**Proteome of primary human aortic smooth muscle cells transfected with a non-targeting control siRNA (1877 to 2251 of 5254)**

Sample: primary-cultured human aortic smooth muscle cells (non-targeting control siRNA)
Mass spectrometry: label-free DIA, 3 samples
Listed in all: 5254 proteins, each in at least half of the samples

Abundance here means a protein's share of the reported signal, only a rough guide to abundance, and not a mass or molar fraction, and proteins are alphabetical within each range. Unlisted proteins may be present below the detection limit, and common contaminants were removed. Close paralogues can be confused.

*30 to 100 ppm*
gene	protein
AAMDC	Mth938 domain-containing protein
ABCD3	ATP-binding cassette sub-family D member 3
ABCF2	ATP-binding cassette sub-family F member 2
ABRAXAS2	BRISC complex subunit Abraxas 2
ACAP2	Arf-GAP with coiled-coil, ANK repeat and PH domain-containing protein 2
ACSL1	Long-chain-fatty-acid--CoA ligase 1
ACTL6A	Actin-like protein 6A
ACTL6B	Actin-like protein 6B
ACYP2	Acylphosphatase-2
ADAM10	Disintegrin and metalloproteinase domain-containing protein 10
ADAR	Double-stranded RNA-specific adenosine deaminase
ADCY9	Adenylate cyclase type 9
ADD1	Alpha-adducin
ADPRS	ADP-ribosylhydrolase ARH3
AFDN	Afadin
ALDH2	Aldehyde dehydrogenase, mitochondrial
ALDH3A2	Aldehyde dehydrogenase family 3 member A2
ALDH4A1	Delta-1-pyrroline-5-carboxylate dehydrogenase, mitochondrial
ALDH6A1	Methylmalonate-semialdehyde/malonate-semialdehyde dehydrogenase [acylating], mitochondrial
ALG5	Dolichyl-phosphate beta-glucosyltransferase
ALYREF	THO complex subunit 4
ANXA3	Annexin A3
AP1G1	AP-1 complex subunit gamma-1
AP1M1	AP-1 complex subunit mu-1
AP2A2	AP-2 complex subunit alpha-2
AP3D1	AP-3 complex subunit delta-1
APEH	Acylamino-acid-releasing enzyme
APPL2	DCC-interacting protein 13-beta
ARF1	ADP-ribosylation factor 1
ARF3	ADP-ribosylation factor 3
ARFIP1	Arfaptin-1
ARFIP2	Arfaptin-2
ARIH1	E3 ubiquitin-protein ligase ARIH1
ARL1	ADP-ribosylation factor-like protein 1
ARL2	ADP-ribosylation factor-like protein 2
ARMC1	Armadillo repeat-containing protein 1
ARPC5L	Actin-related protein 2/3 complex subunit 5-like protein
ASAH1	Acid ceramidase
ASAP1	Arf-GAP with SH3 domain, ANK repeat and PH domain-containing protein 1
ASMTL	Probable bifunctional dTTP/UTP pyrophosphatase/methyltransferase protein
ATAD1	Outer mitochondrial transmembrane helix translocase
ATG2B	Autophagy-related protein 2 homolog B
ATG3	Ubiquitin-like-conjugating enzyme ATG3
ATP6V1F	V-type proton ATPase subunit F
ATXN10	Ataxin-10
ATXN2	Ataxin-2
AXL	Tyrosine-protein kinase receptor UFO
B2M	Beta-2-microglobulin
BCLAF1	Bcl-2-associated transcription factor 1
BLOC1S3	Biogenesis of lysosome-related organelles complex 1 subunit 3
BLOC1S5	Biogenesis of lysosome-related organelles complex 1 subunit 5
BMP2K	BMP-2-inducible protein kinase
BRD10	Uncharacterized bromodomain-containing protein 10
BTF3	Transcription factor BTF3
C19orf25	UPF0449 protein C19orf25
CAT	Catalase
CCAR1	Cell division cycle and apoptosis regulator protein 1
CCDC25	Coiled-coil domain-containing protein 25
CCDC90B	Coiled-coil domain-containing protein 90B, mitochondrial
CCNYL1	Cyclin-Y-like protein 1
CD2AP	CD2-associated protein
CD2BP2	CD2 antigen cytoplasmic tail-binding protein 2
CD46	Membrane cofactor protein
CD47	Leukocyte surface antigen CD47
CD58	Lymphocyte function-associated antigen 3
CDK11A	Cyclin-dependent kinase 11A
CDK11B	Cyclin-dependent kinase 11B
CEP170B	Centrosomal protein of 170 kDa protein B
CFDP1	Craniofacial development protein 1
CFL2	Cofilin-2
CHCHD3	MICOS complex subunit MIC19
CHORDC1	Cysteine and histidine-rich domain-containing protein 1
CIAPIN1	Anamorsin
CKAP5	Cytoskeleton-associated protein 5
CLINT1	Clathrin interactor 1
CLPTM1	Putative lipid scramblase CLPTM1
CMAS	N-acylneuraminate cytidylyltransferase
COA3	Cytochrome c oxidase assembly factor 3 homolog, mitochondrial
COL18A1	Collagen alpha-1(XVIII) chain
COL8A1	Collagen alpha-1(VIII) chain
COMMD3	COMM domain-containing protein 3
COPZ1	Coatomer subunit zeta-1
COX6C	Cytochrome c oxidase subunit 6C
CPD	Carboxypeptidase D
CPSF7	Cleavage and polyadenylation specificity factor subunit 7
CRK	Adapter molecule crk
CRYBG1	Beta/gamma crystallin domain-containing protein 1
CSTF2T	Cleavage stimulation factor subunit 2 tau variant
CTNNA1	Catenin alpha-1
CTNNB1	Catenin beta-1
CUL3	Cullin-3
DAB2	Disabled homolog 2
DAD1	Dolichyl-diphosphooligosaccharide--protein glycosyltransferase subunit DAD1
DCK	Deoxycytidine kinase
DCTPP1	dCTP pyrophosphatase 1
DDX41	Probable ATP-dependent RNA helicase DDX41
DENND10	DENN domain-containing protein 10
DENND10P1	Putative DENN domain-containing protein 10 B
DERPC	Decreased expression in renal and prostate cancer protein
DHX30	ATP-dependent RNA helicase DHX30
DHX8	ATP-dependent RNA helicase DHX8
DNAJC1	DnaJ homolog subfamily C member 1
DNAJC11	DnaJ homolog subfamily C member 11
DOCK7	Dedicator of cytokinesis protein 7
DPP3	Dipeptidyl peptidase 3
DTD1	D-aminoacyl-tRNA deacylase 1
EIF3M	Eukaryotic translation initiation factor 3 subunit M
ELMO1	Engulfment and cell motility protein 1
ELMO2	Engulfment and cell motility protein 2
EMC1	ER membrane protein complex subunit 1
EMC7	Endoplasmic reticulum membrane protein complex subunit 7
EML1	Echinoderm microtubule-associated protein-like 1
EPS8L2	Epidermal growth factor receptor kinase substrate 8-like protein 2
ERC1	ELKS/Rab6-interacting/CAST family member 1
ERI3	ERI1 exoribonuclease 3
FAHD2A	Oxaloacetate tautomerase FAHD2A, mitochondrial
FAM8A1	Protein FAM8A1
FBN1	Fibrillin-1
FGD2	FYVE, RhoGEF and PH domain-containing protein 2
FIS1	Mitochondrial fission 1 protein
FOXC2	Forkhead box protein C2
FOXK1	Forkhead box protein K1
FRMPD4	FERM and PDZ domain-containing protein 4
GMPPA	Mannose-1-phosphate guanylyltransferase regulatory subunit alpha
GNAI3	Guanine nucleotide-binding protein G(i) subunit alpha-3
GOLGA4	Golgin subfamily A member 4
GOLGB1	Golgin subfamily B member 1
GOLT1B	Vesicle transport protein GOT1B
GON7	EKC/KEOPS complex subunit GON7
GPHN	Gephyrin
GPKOW	G-patch domain and KOW motifs-containing protein
GTF2F1	General transcription factor IIF subunit 1
GTF2I	General transcription factor II-I
GTPBP1	GTP-binding protein 1
GYS1	Glycogen [starch] synthase, muscle
H1-0	Histone H1.0
HECTD1	E3 ubiquitin-protein ligase HECTD1
HGS	Hepatocyte growth factor-regulated tyrosine kinase substrate
HMGCL	Hydroxymethylglutaryl-CoA lyase, mitochondrial
HPCAL1	Hippocalcin-like protein 1
HTATSF1	17S U2 SnRNP complex component HTATSF1
HYPK	Huntingtin-interacting protein K
IFT27	Intraflagellar transport protein 27 homolog
IGBP1	Immunoglobulin-binding protein 1
IKBKG	NF-kappa-B essential modulator
IMP3	U3 small nucleolar ribonucleoprotein protein IMP3
IMPDH1	Inosine-5'-monophosphate dehydrogenase 1
IPO9	Importin-9
IQGAP2	Ras GTPase-activating-like protein IQGAP2
ITPK1	Inositol-tetrakisphosphate 1-kinase
IWS1	Protein IWS1 homolog
KDSR	3-ketodihydrosphingosine reductase
KIF2A	Kinesin-like protein KIF2A
KIFBP	KIF-binding protein
LAMA2	Laminin subunit alpha-2
LARP7	La-related protein 7
LBR	Delta(14)-sterol reductase LBR
LIN7A	Protein lin-7 homolog A
LLGL1	Lethal(2) giant larvae protein homolog 1
LPCAT4	Lysophospholipid acyltransferase LPCAT4
LRRC57	Leucine-rich repeat-containing protein 57
LRRC8A	Volume-regulated anion channel subunit LRRC8A
LSM14B	Protein LSM14 homolog B
LSM8	U6 snRNA-associated Sm-like protein LSm8
MAOB	Amine oxidase [flavin-containing] B
MAT2B	Methionine adenosyltransferase 2 subunit beta
MBP	Myelin basic protein
MCRIP1	Mapk-regulated corepressor-interacting protein 1
MEA1	Male-enhanced antigen 1
MGAT2	Alpha-1,6-mannosyl-glycoprotein 2-beta-N-acetylglucosaminyltransferase
MGST1	Microsomal glutathione S-transferase 1
MINPP1	Multiple inositol polyphosphate phosphatase 1
MME	Neprilysin
MOB4	MOB-like protein phocein
MON1A	Vacuolar fusion protein MON1 homolog A
MORF4L2	Mortality factor 4-like protein 2
MRPL11	Large ribosomal subunit protein uL11m
MRPL22	Large ribosomal subunit protein uL22m
MRPL24	Large ribosomal subunit protein uL24m
MRPL47	Large ribosomal subunit protein uL29m
MRPL55	Large ribosomal subunit protein mL55
MSH2	DNA mismatch repair protein Msh2
MTCH2	Mitochondrial carrier homolog 2
MYADM	Myeloid-associated differentiation marker
MYO18A	Unconventional myosin-XVIIIa
MYO1E	Unconventional myosin-Ie
NAA20	N-alpha-acetyltransferase 20
NAB2	NGFI-A-binding protein 2
NADK2	NAD kinase 2, mitochondrial
NAE1	NEDD8-activating enzyme E1 regulatory subunit
NCBP2	Nuclear cap-binding protein subunit 2
NCKAP1	Nck-associated protein 1
NCLN	BOS complex subunit NCLN
NDUFA10	NADH dehydrogenase [ubiquinone] 1 alpha subcomplex subunit 10, mitochondrial
NDUFA6	NADH dehydrogenase [ubiquinone] 1 alpha subcomplex subunit 6
NDUFA7	NADH dehydrogenase [ubiquinone] 1 alpha subcomplex subunit 7
NDUFA9	NADH dehydrogenase [ubiquinone] 1 alpha subcomplex subunit 9, mitochondrial
NDUFB1	NADH dehydrogenase [ubiquinone] 1 beta subcomplex subunit 1
NDUFS4	NADH dehydrogenase [ubiquinone] iron-sulfur protein 4, mitochondrial
NECAP2	Adaptin ear-binding coat-associated protein 2
NEK7	Serine/threonine-protein kinase Nek7
NEK9	Serine/threonine-protein kinase Nek9
NHERF2	Na(+)/H(+) exchange regulatory cofactor NHE-RF2
NIFK	MKI67 FHA domain-interacting nucleolar phosphoprotein
NIPSNAP2	Protein NipSnap homolog 2
NOC2L	Nucleolar complex protein 2 homolog
NOP14	Nucleolar protein 14
NOTCH3	Neurogenic locus notch homolog protein 3
NRBP2	Nuclear receptor-binding protein 2
NSA2	Ribosome biogenesis protein NSA2 homolog
NT5C2	Cytosolic purine 5'-nucleotidase
NT5DC2	5'-nucleotidase domain-containing protein 2
NUFIP2	FMR1-interacting protein NUFIP2
NUP205	Nuclear pore complex protein Nup205
NUP35	Nucleoporin NUP35
NUP50	Nuclear pore complex protein Nup50
NUP93	Nuclear pore complex protein Nup93
NUP98	Nuclear pore complex protein Nup98-Nup96
OGA	Protein O-GlcNAcase
OVCA2	Esterase OVCA2
OXA1L	Mitochondrial inner membrane protein OXA1L
PABPC4L	Polyadenylate-binding protein 4-like
PACS1	Phosphofurin acidic cluster sorting protein 1
PAPOLA	Poly(A) polymerase alpha
PARVA	Alpha-parvin
PCM1	Pericentriolar material 1 protein
PDCD10	Programmed cell death protein 10
PDE6D	Retinal rod rhodopsin-sensitive cGMP 3',5'-cyclic phosphodiesterase subunit delta
PDS5A	Sister chromatid cohesion protein PDS5 homolog A
PEX14	Peroxisomal membrane protein PEX14
PGM3	Phosphoacetylglucosamine mutase
PHLDB2	Pleckstrin homology-like domain family B member 2
PIK3C3	Phosphatidylinositol 3-kinase catalytic subunit type 3
PLAA	Phospholipase A-2-activating protein
PMM2	Phosphomannomutase 2
PNPLA6	Patatin-like phospholipase domain-containing protein 6
PNPO	Pyridoxine-5'-phosphate oxidase
POFUT2	GDP-fucose protein O-fucosyltransferase 2
POGLUT3	Protein O-glucosyltransferase 3
POLDIP2	Polymerase delta-interacting protein 2
POLR2C	DNA-directed RNA polymerase II subunit RPB3
PPFIA1	Liprin-alpha-1
PPID	Peptidyl-prolyl cis-trans isomerase D
PPM1F	Protein phosphatase 1F
PPP1R2	Protein phosphatase inhibitor 2
PPP1R2B	Protein phosphatase inhibitor 2 family member B
PPP2R5D	Serine/threonine-protein phosphatase 2A 56 kDa regulatory subunit delta isoform
PPP3R1	Calcineurin subunit B type 1
PPP5C	Serine/threonine-protein phosphatase 5
PPP6R2	Serine/threonine-protein phosphatase 6 regulatory subunit 2
PQBP1	Polyglutamine-binding protein 1
PRMT8	Protein arginine N-methyltransferase 8
PRPF4	U4/U6 small nuclear ribonucleoprotein Prp4
PRPF6	Pre-mRNA-processing factor 6
PTGS1	Prostaglandin G/H synthase 1
PTPN12	Tyrosine-protein phosphatase non-receptor type 12
PTRHD1	Putative peptidyl-tRNA hydrolase PTRHD1
PUDP	Pseudouridine-5'-phosphatase
PURA	Transcriptional activator protein Pur-alpha
PVR	Poliovirus receptor
PYCR2	Pyrroline-5-carboxylate reductase 2
QDPR	Dihydropteridine reductase
QNG1	Queuosine 5'-phosphate N-glycosylase/hydrolase
RAB5B	Ras-related protein Rab-5B
RAB9A	Ras-related protein Rab-9A
RABEP2	Rab GTPase-binding effector protein 2
RABGGTA	Geranylgeranyl transferase type-2 subunit alpha
RABIF	Guanine nucleotide exchange factor MSS4
RAD21	Double-strand-break repair protein rad21 homolog
RAMAC	RNA guanine-N7 methyltransferase activating subunit
RAPH1	Ras-associated and pleckstrin homology domains-containing protein 1
RBM15	RNA-binding protein 15
RBM8A	RNA-binding protein 8A
RFC4	Replication factor C subunit 4
RGL1	Ral guanine nucleotide dissociation stimulator-like 1
RIC8A	Chaperone Ric-8A
RMDN1	Regulator of microtubule dynamics protein 1
RNF214	RING finger protein 214
ROCK1	Rho-associated protein kinase 1
ROR1	Inactive tyrosine-protein kinase transmembrane receptor ROR1
RPA1	Replication protein A 70 kDa DNA-binding subunit
RPAP3	RNA polymerase II-associated protein 3
RRP1	Ribosomal RNA processing protein 1 homolog A
RRP8	Ribosomal RNA-processing protein 8
SCAMP2	Secretory carrier-associated membrane protein 2
SEC61G	Protein transport protein Sec61 subunit gamma
SELENOF	Selenoprotein F
SEPTIN10	Septin-10
SERF2	Small EDRK-rich factor 2
SKIC3	Superkiller complex protein 3
SLC12A2	Solute carrier family 12 member 2
SLC16A3	Monocarboxylate transporter 4
SLC25A32	Solute carrier family 25 member 32
SLC30A9	Proton-coupled zinc antiporter SLC30A9, mitochondrial
SLTM	SAFB-like transcription modulator
SMARCA1	SWI/SNF-related matrix-associated actin-dependent regulator of chromatin subfamily A member 1
SMC1A	Structural maintenance of chromosomes protein 1A
SMCHD1	Structural maintenance of chromosomes flexible hinge domain-containing protein 1
SMU1	WD40 repeat-containing protein SMU1
SNAP23	Synaptosomal-associated protein 23
SNRNP40	U5 small nuclear ribonucleoprotein 40 kDa protein
SNRPC	U1 small nuclear ribonucleoprotein C
SNRPG	Small nuclear ribonucleoprotein G
SNTB1	Beta-1-syntrophin
SNX1	Sorting nexin-1
SORBS2	Sorbin and SH3 domain-containing protein 2
SPATS2L	SPATS2-like protein
SPECC1L	Cytospin-A
SRPRA	Signal recognition particle receptor subunit alpha
SRPRB	Signal recognition particle receptor subunit beta
SSU72	RNA polymerase II subunit A C-terminal domain phosphatase SSU72
STAM2	Signal transducing adapter molecule 2
STK24	Serine/threonine-protein kinase 24
STK39	STE20/SPS1-related proline-alanine-rich protein kinase
STX12	Syntaxin-12
STX16	Syntaxin-16
STX8	Syntaxin-8
STXBP1	Syntaxin-binding protein 1
STXBP6	Syntaxin-binding protein 6
SUPT5H	Transcription elongation factor SPT5
SWAP70	Switch-associated protein 70
SYNC	Syncoilin
SYNE3	Nesprin-3
TBC1D17	TBC1 domain family member 17
TCERG1	Transcription elongation regulator 1
TIAL1	Nucleolysin TIAR
TIMM44	Mitochondrial import inner membrane translocase subunit TIM44
TJAP1	Tight junction-associated protein 1
TLN2	Talin-2
TMA16	Translation machinery-associated protein 16
TMEM165	Putative divalent cation/proton antiporter TMEM165
TMSB10	Thymosin beta-10
TNFAIP3	Tumor necrosis factor alpha-induced protein 3
TOMM22	Mitochondrial import receptor subunit TOM22 homolog
TOMM40	Mitochondrial import receptor subunit TOM40 homolog
TOR1AIP1	Torsin-1A-interacting protein 1
TRA2B	Transformer-2 protein homolog beta
TRIP4	Activating signal cointegrator 1
TRIP6	Thyroid receptor-interacting protein 6
TRMT10C	tRNA methyltransferase 10 homolog C
TSG101	Tumor susceptibility gene 101 protein
TSN	Translin
TSNAX	Translin-associated protein X
TSR1	Pre-rRNA-processing protein TSR1 homolog
TTC1	Tetratricopeptide repeat protein 1
TTLL12	Tubulin--tyrosine ligase-like protein 12
TUBA4A	Tubulin alpha-4A chain
TUBB2A	Tubulin beta-2A chain
U2SURP	U2 snRNP-associated SURP motif-containing protein
UBE2G1	Ubiquitin-conjugating enzyme E2 G1
UBR4	E3 ubiquitin-protein ligase UBR4
UBXN4	UBX domain-containing protein 4
UBXN7	UBX domain-containing protein 7
USP15	Ubiquitin carboxyl-terminal hydrolase 15
UTP14A	U3 small nucleolar RNA-associated protein 14 homolog A
VASN	Vasorin
VPS37C	Vacuolar protein sorting-associated protein 37C
VPS4B	Vacuolar protein sorting-associated protein 4B
VWA8	von Willebrand factor A domain-containing protein 8
WASF2	Actin-binding protein WASF2
WDR18	WD repeat-containing protein 18
WDR26	WD repeat-containing protein 26
WLS	Protein wntless homolog
WNK3	Serine/threonine-protein kinase WNK3
XPNPEP1	Xaa-Pro aminopeptidase 1
XPO1	Exportin-1
XPOT	Exportin-T
XXYLT1	Xyloside xylosyltransferase 1
YIPF5	Protein YIPF5
ZC2HC1A	Zinc finger C2HC domain-containing protein 1A
ZC3H18	Zinc finger CCCH domain-containing protein 18
ZEB2	Zinc finger E-box-binding homeobox 2
ZFP36L2	mRNA decay activator protein ZFP36L2
ZNHIT6	Box C/D snoRNA protein 1
ZPR1	Zinc finger protein ZPR1